# Streptococcus pneumoniae strain 4496 in defined medium with galactose compared with serum

A pneumococcal strain was grown either in serum, which models the bloodstream, or in chemically defined RPMI medium with 0.5% galactose as the sugar. Serum cultures were inoculated at OD600 0.5 and incubated for two hours. Galactose cultures were harvested at OD600 0.25. Galactose is broken down in pneumococci through the Leloir and tagatose-6-phosphate pathways.

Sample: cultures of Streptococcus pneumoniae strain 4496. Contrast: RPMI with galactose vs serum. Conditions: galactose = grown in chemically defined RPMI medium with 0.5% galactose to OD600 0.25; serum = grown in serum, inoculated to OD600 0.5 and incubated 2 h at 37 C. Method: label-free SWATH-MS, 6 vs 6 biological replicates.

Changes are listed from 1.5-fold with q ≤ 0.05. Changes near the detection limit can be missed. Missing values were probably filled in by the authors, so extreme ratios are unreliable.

Of 973 proteins tested, 119 were higher and 114 lower in “galactose” than in “serum”.

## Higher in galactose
- WP_127820858.1 (bifunctional acetaldehyde-CoA/alcohol dehydrogenase) | 9.9-fold, 6/6 agree
- WP_000046031.1 (nucleotide exchange factor GrpE) | 6.1-fold, 6/6 agree
- WP_127820787.1 (helicase-exonuclease AddAB subunit AddA) | 5.6-fold, 5/6 agree
- lacB (Galactose-6-phosphate isomerase subunit LacB) | 5.3-fold, 6/6 agree
- WP_000845290.1 (formate--tetrahydrofolate ligase) | 5-fold, 6/6 agree
- WP_000649200.1 (alcohol dehydrogenase AdhP) | 4.5-fold, 6/6 agree
- WP_000057003.1 (galactokinase) | 4.3-fold, 6/6 agree
- WP_000701992.1 (dUTP diphosphatase) | 4.2-fold, 6/6 agree
- WP_000268761.1 (30S ribosomal protein S16) | 4.1-fold, 6/6 agree
- WP_001156537.1 (UDP-glucose 4-epimerase GalE) | 4.1-fold, 6/6 agree
- WP_127820819.1 (peptide ABC transporter substrate-binding protein) | 4-fold, 6/6 agree
- WP_000510591.1 (Asp23/Gls24 family envelope stress response protein) | 3.7-fold, 6/6 agree
- WP_001096743.1 (phosphoglycerate kinase) | 3.6-fold, 6/6 agree
- WP_000692438.1 (homoserine kinase) | 3.5-fold, 6/6 agree
- WP_000382308.1 (single-stranded-DNA-specific exonuclease RecJ) | 3.5-fold, 6/6 agree
- psaA (Manganese ABC transporter substrate-binding lipoprotein PsaA) | 3.5-fold, 6/6 agree
- WP_127820822.1 (DNA starvation/stationary phase protection protein) | 3.4-fold, 6/6 agree
- WP_000895040.1 (DUF948 domain-containing protein) | 3.2-fold, 6/6 agree
- WP_000159554.1 (ABC transporter ATP-binding protein) | 3.2-fold, 6/6 agree
- trhO (tRNA uridine(34) hydroxylase) | 3.1-fold, 6/6 agree
- WP_000256028.1 (thiol peroxidase) | 3.1-fold, 6/6 agree
- WP_000916509.1 (50S ribosomal protein L27) | 3-fold, 6/6 agree
- WP_000653403.1 (redox-sensing transcriptional repressor Rex) | 3-fold, 6/6 agree
- WP_000218054.1 (ketol-acid reductoisomerase) | 3-fold, 6/6 agree
- WP_000029272.1 (galactose-6-phosphate isomerase subunit LacA) | 3-fold, 6/6 agree
- WP_001142332.1 (30S ribosomal protein S12) | 2.9-fold, 6/6 agree
- WP_000121629.1 (4-hydroxy-tetrahydrodipicolinate synthase) | 2.9-fold, 6/6 agree
- WP_000892185.1 (hypoxanthine phosphoribosyltransferase) | 2.9-fold, 6/6 agree
- WP_061654268.1 (proteinase) | 2.9-fold, 6/6 agree
- WP_001844574.1 (phosphoribosylaminoimidazolesuccinocarboxamide synthase) | 2.8-fold, 6/6 agree
- WP_000689945.1 (pyridoxal 5'-phosphate synthase glutaminase subunit PdxT) | 2.8-fold, 6/6 agree
- WP_001085675.1 (50S ribosomal protein L1) | 2.7-fold, 6/6 agree
- WP_001151785.1 (30S ribosomal protein S6) | 2.7-fold, 6/6 agree
- WP_000794768.1 (bifunctional hydroxymethylpyrimidine kinase/phosphomethylpyrimidine kinase) | 2.7-fold, 6/6 agree
- WP_000176987.1 (UDP-glucose--hexose-1-phosphate uridylyltransferase) | 2.7-fold, 6/6 agree
- WP_000152678.1 (RNA methyltransferase) | 2.7-fold, 6/6 agree
- WP_001844515.1 (3-phosphoshikimate 1-carboxyvinyltransferase) | 2.7-fold, 6/6 agree
- WP_001284639.1 (HU family DNA-binding protein) | 2.6-fold, 6/6 agree
- WP_000024543.1 (50S ribosomal protein L4) | 2.6-fold, 6/6 agree
- WP_000075973.1 (30S ribosomal protein S9) | 2.6-fold, 6/6 agree
- WP_001847822.1 (DEAD/DEAH box helicase) | 2.6-fold, 6/6 agree
- WP_000036043.1 (manganese-dependent inorganic pyrophosphatase) | 2.5-fold, 6/6 agree
- WP_127820702.1 (LD-carboxypeptidase) | 2.5-fold, 6/6 agree
- WP_000088773.1 (saccharopine dehydrogenase family protein) | 2.5-fold, 6/6 agree
- ilvD (Dihydroxy-acid dehydratase) | 2.5-fold, 6/6 agree
- WP_000805599.1 (5-(carboxyamino)imidazole ribonucleotide mutase) | 2.5-fold, 6/6 agree
- WP_001284128.1 (phosphopantothenoylcysteine decarboxylase) | 2.4-fold, 5/6 agree
- WP_000359036.1 (F0F1 ATP synthase subunit delta) | 2.4-fold, 5/6 agree
- WP_000742233.1 (peptide ABC transporter substrate-binding protein) | 2.4-fold, 6/6 agree
- WP_000767762.1 (type I 3-dehydroquinate dehydratase) | 2.4-fold, 6/6 agree
- WP_127820821.1 (YvcK family protein) | 2.4-fold, 6/6 agree
- xpt (Xanthine phosphoribosyltransferase) | 2.4-fold, 6/6 agree
- glyA (Serine hydroxymethyltransferase) | 2.4-fold, 6/6 agree
- WP_000609607.1 (single-stranded DNA-binding protein) | 2.3-fold, 6/6 agree
- WP_000268466.1 (30S ribosomal protein S2) | 2.3-fold, 6/6 agree
- SPT_2105 (N-acetyldiaminopimelate deacetylase) | 2.3-fold, 6/6 agree
- WP_000199558.1 (NADP-specific glutamate dehydrogenase) | 2.2-fold, 6/6 agree
- WP_000160197.1 (50S ribosomal protein L3) | 2.2-fold, 6/6 agree
- WP_000146947.1 (phosphocarrier protein HPr) | 2.2-fold, 6/6 agree
- WP_127820778.1 (class 1b ribonucleoside-diphosphate reductase subunit alpha) | 2.2-fold, 6/6 agree
- WP_000699369.1 (pyroglutamyl-peptidase I) | 2.2-fold, 5/6 agree
- WP_000260685.1 (type I glyceraldehyde-3-phosphate dehydrogenase) | 2.2-fold, 6/6 agree
- WP_000127472.1 (2,3,4,5-tetrahydropyridine-2,6-dicarboxylate N-acetyltransferase) | 2.2-fold, 6/6 agree
- WP_001118962.1 (metallophosphoesterase) | 2.2-fold, 5/6 agree
- amiF (Oligopeptide transport ATP-binding protein AmiF) | 2.2-fold, 6/6 agree
- WP_001017398.1 (acetyl-CoA carboxylase carboxyl transferase subunit alpha) | 2.2-fold, 6/6 agree
- WP_000542470.1 (aspartate-semialdehyde dehydrogenase) | 2.2-fold, 5/6 agree
- WP_001068669.1 (50S ribosomal protein L19) | 2.2-fold, 5/6 agree
- WP_001151380.1 (shikimate kinase) | 2.1-fold, 6/6 agree
- WP_000759902.1 (ABC transporter permease) | 2.1-fold, 6/6 agree
- WP_000818207.1 (peptide-methionine (R)-S-oxide reductase) | 2.1-fold, 5/6 agree
- WP_000159178.1 (transcription repressor NadR) | 2.1-fold, 6/6 agree
- WP_000260640.1 (formate C-acetyltransferase) | 2.1-fold, 6/6 agree
- WP_127820791.1 (tRNA pseudouridine(55) synthase TruB) | 2.1-fold, 6/6 agree
- rpsA (Small ribosomal subunit protein bS1) | 2-fold, 6/6 agree
- WP_000204727.1 (L-lactate dehydrogenase) | 2-fold, 6/6 agree
- WP_000940733.1 (GTP-sensing pleiotropic transcriptional regulator CodY) | 2-fold, 6/6 agree
- WP_127820776.1 (tagatose-6-phosphate kinase) | 2-fold, 6/6 agree
- pyrH (Uridylate kinase) | 2-fold, 6/6 agree
- WP_000022813.1 (phosphopyruvate hydratase) | 1.9-fold, 6/6 agree
- WP_000891765.1 (amino acid ABC transporter ATP-binding protein) | 1.9-fold, 6/6 agree
- WP_000884249.1 (serine--tRNA ligase) | 1.9-fold, 6/6 agree
- WP_000726147.1 (ABC transporter substrate-binding protein) | 1.9-fold, 6/6 agree
- WP_001229115.1 (tagatose-bisphosphate aldolase) | 1.9-fold, 6/6 agree
- WP_000762065.1 (DegV family protein) | 1.9-fold, 6/6 agree
- WP_000946463.1 (phosphate signaling complex protein PhoU) | 1.9-fold, 6/6 agree
- WP_000094360.1 (F0F1 ATP synthase subunit beta) | 1.9-fold, 6/6 agree
- WP_000619148.1 (metal ABC transporter ATP-binding protein) | 1.8-fold, 6/6 agree
- WP_127820818.1 (elongation factor Tu) | 1.8-fold, 6/6 agree
- WP_127820851.1 (cholesterol-dependent cytolysin pneumolysin) | 1.8-fold, 6/6 agree
- WP_000034662.1 (molecular chaperone DnaK) | 1.8-fold, 6/6 agree
- WP_050090360.1 (multidrug efflux ABC transporter subunit PatA) | 1.8-fold, 6/6 agree
- WP_001028801.1 (peptide chain release factor 1) | 1.8-fold, 6/6 agree
- WP_000782676.1 (adaptor protein MecA) | 1.8-fold, 6/6 agree
- WP_002655895.1 (TRZ/ATZ family protein) | 1.8-fold, 6/6 agree
- WP_000099047.1 (5-(carboxyamino)imidazole ribonucleotide synthase) | 1.8-fold, 5/6 agree
- WP_000573197.1 | 1.8-fold, 6/6 agree
- WP_000451369.1 (class 1b ribonucleoside-diphosphate reductase subunit beta) | 1.8-fold, 6/6 agree
- WP_000025389.1 (ABC-F family ATP-binding cassette domain-containing protein) | 1.7-fold, 6/6 agree
- WP_050104093.1 (adenylosuccinate lyase) | 1.7-fold, 6/6 agree
- tarI (Ribitol-5-phosphate cytidylyltransferase) | 1.7-fold, 6/6 agree
- WP_000568640.1 (elongation factor P) | 1.7-fold, 6/6 agree
- WP_001042808.1 (pyruvate kinase) | 1.7-fold, 6/6 agree
- WP_000073428.1 (IMP dehydrogenase) | 1.7-fold, 6/6 agree
- WP_000869675.1 (aspartate kinase) | 1.7-fold, 6/6 agree
- WP_000842588.1 (peptide ABC transporter substrate-binding protein) | 1.6-fold, 6/6 agree
- WP_000750087.1 (LPXTG cell wall anchor domain-containing protein) | 1.6-fold, 6/6 agree
- WP_000065990.1 (YlbF/YmcA family competence regulator) | 1.6-fold, 6/6 agree
- WP_001288288.1 (pyruvate formate lyase-activating protein) | 1.6-fold, 6/6 agree
- guaA (GMP synthase [glutamine-hydrolyzing]) | 1.6-fold, 6/6 agree
- WP_000143445.1 (purine-nucleoside phosphorylase) | 1.6-fold, 5/6 agree
- WP_127820834.1 (preprotein translocase subunit SecA) | 1.6-fold, 6/6 agree
- WP_000167081.1 (bifunctional phosphoribosylaminoimidazolecarboxamide formyltransferase/IMP cyclohydrolase) | 1.6-fold, 6/6 agree
- WP_127820704.1 (anaerobic ribonucleoside-triphosphate reductase) | 1.6-fold, 6/6 agree
- WP_001085462.1 (recombinase RecA) | 1.6-fold, 6/6 agree
- WP_000216382.1 (homoserine dehydrogenase) | 1.6-fold, 6/6 agree
- WP_000121713.1 (phospho-sugar mutase) | 1.5-fold, 6/6 agree
- WP_001272941.1 (peptide deformylase) | 1.5-fold, 6/6 agree
- WP_000090347.1 (elongation factor G) | 1.5-fold, 6/6 agree

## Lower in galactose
- WP_000670830.1 (hydrolase) | 9.8-fold, 6/6 agree
- WP_078375446.1 (DNA repair protein RadA) | 6.7-fold, 6/6 agree
- WP_000767195.1 (DUF1827 family protein) | 6.3-fold, 6/6 agree
- WP_000263078.1 (glycoside hydrolase family 125 protein) | 6.2-fold, 6/6 agree
- gatD (Lipid II isoglutaminyl synthase (glutamine-hydrolyzing) subunit GatD) | 6.1-fold, 6/6 agree
- WP_000679955.1 (YSIRK-type signal peptide-containing protein) | 6-fold, 6/6 agree
- WP_050204452.1 (PTS fructose transporter subunit IIC) | 6-fold, 6/6 agree
- WP_000251415.1 (beta-N-acetylhexosaminidase) | 5.9-fold, 6/6 agree
- WP_001018251.1 (30S ribosomal protein S15) | 5.6-fold, 6/6 agree
- WP_000395924.1 (type 1 glycerol-3-phosphate oxidase) | 5.4-fold, 6/6 agree
- WP_127820832.1 (LPXTG-anchored neuraminidase NanA) | 5.3-fold, 6/6 agree
- WP_000095478.1 (extracellular solute-binding protein) | 4.8-fold, 6/6 agree
- WP_127820872.1 (alpha-mannosidase) | 4.8-fold, 6/6 agree
- WP_000638783.1 (copper homeostasis protein CutC) | 4.8-fold, 6/6 agree
- WP_000109957.1 (CsbD family protein) | 4.7-fold, 6/6 agree
- WP_000377893.1 (energy-coupling factor transporter transmembrane protein EcfT) | 4.6-fold, 6/6 agree
- SP_0092 (Carbohydrate ABC transporter substrate-binding protein) | 4.6-fold, 6/6 agree
- WP_001036443.1 (carbohydrate ABC transporter substrate-binding protein) | 4.5-fold, 6/6 agree
- WP_000359282.1 (NCS2 family permease) | 4.2-fold, 6/6 agree
- WP_001152988.1 (DNA gyrase subunit A) | 4.1-fold, 6/6 agree
- WP_000285699.1 (transcription antiterminator) | 4.1-fold, 6/6 agree
- WP_127820730.1 (YSIRK-type signal peptide-containing protein) | 3.9-fold, 6/6 agree
- WP_000920643.1 (DeoR/GlpR transcriptional regulator) | 3.8-fold, 6/6 agree
- WP_061370753.1 (glycerol kinase) | 3.8-fold, 6/6 agree
- WP_000686956.1 (Sapep family Mn(2+)-dependent dipeptidase) | 3.7-fold, 6/6 agree
- WP_000873994.1 (lipoate--protein ligase) | 3.6-fold, 6/6 agree
- WP_001156799.1 (alpha-glucosidase) | 3.6-fold, 6/6 agree
- WP_000672121.1 (carbohydrate ABC transporter substrate-binding protein) | 3.5-fold, 6/6 agree
- WP_000331493.1 (50S ribosomal protein L17) | 3.4-fold, 6/6 agree
- WP_000434652.1 (thioredoxin) | 3.4-fold, 6/6 agree
- WP_000156967.1 (PTS system mannose/fructose/N-acetylgalactosamine-transporter subunit IIB) | 3.3-fold, 6/6 agree
- WP_001002573.1 (ABC transporter ATP-binding protein) | 3.3-fold, 6/6 agree
- WP_000173353.1 (ABC transporter ATP-binding protein) | 3.2-fold, 6/6 agree
- WP_000752698.1 (dihydrolipoamide acetyltransferase) | 3.2-fold, 6/6 agree
- WP_127820839.1 (replication-associated recombination protein A) | 3.1-fold, 6/6 agree
- WP_000206761.1 (carboxymuconolactone decarboxylase family protein) | 3.1-fold, 5/6 agree
- WP_127820833.1 (acetylxylan esterase) | 3.1-fold, 6/6 agree
- WP_001029580.1 (thioredoxin) | 3-fold, 6/6 agree
- WP_000448724.1 (alpha-ketoacid dehydrogenase subunit beta) | 3-fold, 6/6 agree
- WP_000013423.1 (carbamate kinase) | 3-fold, 6/6 agree
- WP_050204450.1 (1-phosphofructokinase) | 3-fold, 6/6 agree
- WP_127820718.1 (YSIRK-type signal peptide-containing protein) | 2.9-fold, 6/6 agree
- WP_000732390.1 (bacteriocin-associated integral membrane family protein) | 2.9-fold, 6/6 agree
- WP_000171203.1 (alpha,alpha-phosphotrehalase) | 2.9-fold, 6/6 agree
- WP_001140412.1 (RidA family protein) | 2.8-fold, 5/6 agree
- WP_001262221.1 (ribosome recycling factor) | 2.8-fold, 6/6 agree
- WP_000649425.1 (galactose mutarotase) | 2.8-fold, 6/6 agree
- metN (Methionine import ATP-binding protein MetN) | 2.6-fold, 6/6 agree
- WP_001826536.1 (uracil phosphoribosyltransferase) | 2.5-fold, 6/6 agree
- WP_000950144.1 (glycogen/starch/alpha-glucan family phosphorylase) | 2.5-fold, 6/6 agree
- WP_000514352.1 (PTS trehalose transporter subunit IIBC) | 2.5-fold, 6/6 agree
- WP_001135651.1 (N-acetylmannosamine-6-phosphate 2-epimerase) | 2.5-fold, 6/6 agree
- WP_000974746.1 (superoxide dismutase) | 2.4-fold, 6/6 agree
- WP_000858242.1 (siderophore ABC transporter substrate-binding protein) | 2.4-fold, 6/6 agree
- tgt (Queuine tRNA-ribosyltransferase) | 2.4-fold, 5/6 agree
- WP_000058033.1 (ammonia-dependent NAD(+) synthetase) | 2.4-fold, 6/6 agree
- WP_000241197.1 (ROK family protein) | 2.3-fold, 5/6 agree
- WP_000238266.1 (GntR family transcriptional regulator) | 2.3-fold, 6/6 agree
- WP_000013542.1 (50S ribosomal protein L5) | 2.3-fold, 6/6 agree
- WP_000802934.1 (16S rRNA (guanine(527)-N(7))-methyltransferase RsmG) | 2.3-fold, 6/6 agree
- WP_127820802.1 (ABC transporter ATP-binding protein) | 2.3-fold, 6/6 agree
- WP_000974082.1 (PTS glucose transporter subunit IIABC) | 2.3-fold, 6/6 agree
- WP_000064115.1 (Asp23/Gls24 family envelope stress response protein) | 2.2-fold, 6/6 agree
- WP_001029637.1 (PTS cellobiose transporter subunit IIB) | 2.2-fold, 6/6 agree
- WP_001218482.1 (SUF system NifU family Fe-S cluster assembly protein) | 2.2-fold, 6/6 agree
- WP_000054799.1 (LPXTG cell wall anchor domain-containing protein) | 2.2-fold, 6/6 agree
- WP_000033102.1 (phosphopentomutase) | 2.1-fold, 6/6 agree
- gatC (Aspartyl/glutamyl-tRNA(Asn/Gln) amidotransferase subunit C) | 2.1-fold, 6/6 agree
- WP_000164313.1 (ROK family protein) | 2.1-fold, 6/6 agree
- WP_050226379.1 (6-phospho-beta-galactosidase) | 2.1-fold, 6/6 agree
- WP_001162690.1 (dihydrolipoyl dehydrogenase) | 2.1-fold, 6/6 agree
- WP_000105362.1 (thiamine pyrophosphate-dependent dehydrogenase E1 component subunit alpha) | 2.1-fold, 6/6 agree
- WP_000903555.1 (SIS domain-containing protein) | 2-fold, 6/6 agree
- WP_050207243.1 (dipeptidase PepV) | 2-fold, 6/6 agree
- WP_127820786.1 (YSIRK-type signal peptide-containing protein) | 2-fold, 6/6 agree
- WP_127820708.1 (LPXTG-anchored pullulanase SpuA) | 2-fold, 6/6 agree
- WP_000186955.1 (DUF4231 domain-containing protein) | 2-fold, 6/6 agree
- WP_000120709.1 (L-lactate oxidase) | 2-fold, 6/6 agree
- WP_000849618.1 (ribonucleotide reductase assembly protein NrdI) | 2-fold, 6/6 agree
- WP_000278864.1 (response regulator transcription factor) | 2-fold, 6/6 agree
- WP_001083986.1 (signal peptidase I) | 2-fold, 6/6 agree
- WP_001219122.1 (response regulator transcription factor) | 2-fold, 6/6 agree
- WP_000331928.1 (metal-sulfur cluster assembly factor) | 1.9-fold, 6/6 agree
- WP_000642707.1 (competence/damage-inducible protein A) | 1.9-fold, 6/6 agree
- WP_001078331.1 (PTS lactose/cellobiose transporter subunit IIA) | 1.9-fold, 6/6 agree
- WP_000221752.1 (bifunctional hydroxymethylpyrimidine kinase/phosphomethylpyrimidine kinase) | 1.9-fold, 6/6 agree
- WP_000747287.1 (4-alpha-glucanotransferase) | 1.9-fold, 6/6 agree
- WP_050203507.1 (DUF4479 domain-containing protein) | 1.9-fold, 6/6 agree
- WP_000590563.1 (PTS sugar transporter subunit IIB) | 1.9-fold, 6/6 agree
- pyrG (CTP synthase) | 1.8-fold, 6/6 agree
- WP_000244122.1 (oligoendopeptidase F) | 1.8-fold, 6/6 agree
- WP_000719158.1 (D-alanyl-D-alanine carboxypeptidase) | 1.8-fold, 6/6 agree
- WP_127820727.1 (acetyl-CoA carboxylase biotin carboxylase subunit) | 1.8-fold, 6/6 agree
- WP_000288232.1 (tRNA (adenosine(37)-N6)-threonylcarbamoyltransferase complex ATPase subunit type 1 TsaE) | 1.8-fold, 6/6 agree
- WP_000529936.1 (30S ribosomal protein S3) | 1.7-fold, 6/6 agree
- WP_001211273.1 (CtsR family transcriptional regulator) | 1.7-fold, 6/6 agree
- WP_000881171.1 (Nif3-like dinuclear metal center hexameric protein) | 1.7-fold, 6/6 agree
- WP_000371286.1 (DUF896 family protein) | 1.7-fold, 6/6 agree
- WP_000919870.1 (D-alanyl-lipoteichoic acid biosynthesis protein DltD) | 1.7-fold, 6/6 agree
- WP_001052243.1 (acetyl-CoA carboxylase biotin carboxyl carrier protein) | 1.7-fold, 6/6 agree
- WP_000865708.1 (tRNA (adenosine(37)-N6)-threonylcarbamoyltransferase complex dimerization subunit type 1 TsaB) | 1.7-fold, 6/6 agree
- WP_044793342.1 (tRNA 2-thiouridine(34) synthase MnmA) | 1.7-fold, 6/6 agree
- WP_000068664.1 (30S ribosomal protein S18) | 1.7-fold, 6/6 agree
- WP_127820770.1 (pneumococcal histidine triad protein PhtE) | 1.7-fold, 6/6 agree
- WP_001844622.1 (carbamoyl-phosphate synthase large subunit) | 1.7-fold, 6/6 agree
- WP_000085002.1 (ribulose-phosphate 3-epimerase) | 1.6-fold, 6/6 agree
- WP_078137281.1 (tRNA dihydrouridine synthase DusB) | 1.6-fold, 6/6 agree
- WP_000521410.1 (phosphoglucosamine mutase) | 1.6-fold, 6/6 agree
- WP_001294282.1 (mannose-6-phosphate isomerase, class I) | 1.6-fold, 6/6 agree
- WP_000092756.1 (30S ribosomal protein S4) | 1.5-fold, 6/6 agree
- WP_000018260.1 (glucose-6-phosphate isomerase) | 1.5-fold, 6/6 agree
- WP_000666471.1 (pyridoxal phosphate-dependent aminotransferase) | 1.5-fold, 6/6 agree
- WP_001218707.1 (redox-regulated ATPase YchF) | 1.5-fold, 6/6 agree
- WP_050209603.1 (CoA-binding protein) | 1.5-fold, 6/6 agree

Galactose metabolism enzymes are higher in the galactose medium, including galactokinase, UDP-glucose 4-epimerase GalE, LacA and LacB, and alcohol dehydrogenase AdhP is also higher. Glycan-degrading surface enzymes (NanA, beta-N-acetylhexosaminidase, alpha-mannosidase) and glycerol kinase and glycerol-3-phosphate oxidase are higher in serum. Differences in growth phase between the two culture regimes also contribute.